# Gallus gallus Nucleolar protein 10 (NOL10)

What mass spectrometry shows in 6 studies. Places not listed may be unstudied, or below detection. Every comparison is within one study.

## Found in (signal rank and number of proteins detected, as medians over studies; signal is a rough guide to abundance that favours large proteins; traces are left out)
- embryonic fibroblasts  #1200 of 2300 (1 study)
- chondrogenic micromass culture  #2200 of 5900 (1 study)
- DT40 cells  #2200 of 5100 (2 studies, 1500 to 2800)
- midbrain  #2500 of 5800 (1 study)

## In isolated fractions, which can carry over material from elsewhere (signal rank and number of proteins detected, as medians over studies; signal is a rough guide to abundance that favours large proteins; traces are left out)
- DT40 cells, chromatin  #1000 of 4200 (1 study)

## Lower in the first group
- day 15 vs day 1 of chondrogenic culture [chondrogenic micromass cultures from chicken embryonic limb bud chondroprogenitor cells]: 1.8x (n=3)
- day 6 vs day 1 of chondrogenic culture [chondrogenic micromass cultures from chicken embryonic limb bud chondroprogenitor cells]: 2.6x (n=3)

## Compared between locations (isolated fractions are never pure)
- migrasomes (collagen) vs cell body [Gallus gallus embryo cells]: 2.1x lower (n=3)
- migrasomes (trypsin) vs cell body [Gallus gallus embryo cells]: 1.7x lower (n=2)